9-HpOTrE

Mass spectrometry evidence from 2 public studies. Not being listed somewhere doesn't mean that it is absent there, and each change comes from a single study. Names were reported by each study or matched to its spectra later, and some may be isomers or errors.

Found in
mother bulb (Corydalis yanhusuo) | 1 study
son bulb (Corydalis yanhusuo) | 1 study
fruit (Eriobotrya japonica) | 1 study